== syd-9 Zinc finger protein syd-9 in Caenorhabditis elegans [A0A5E4M3Q4] ==

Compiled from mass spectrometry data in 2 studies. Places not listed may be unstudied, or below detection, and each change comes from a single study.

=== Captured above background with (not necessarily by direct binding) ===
DAF-16::TurboID pull-down vs control line pull-down, wild-type background — streptavidin pull-downs of biotinylated proteins from whole Caenorhabditis elegans animals — quantified only in DAF-16 wild type (n=3)
DAF-16::TurboID pull-down in daf-2(e1370) vs control line pull-down — streptavidin pull-downs of biotinylated proteins from whole Caenorhabditis elegans animals — quantified only in DAF-16 daf-2 (n=3)
UFD-3 TurboID pull-down vs no TurboID control — streptavidin pull-downs from Caenorhabditis elegans worms — 27-fold (n=3)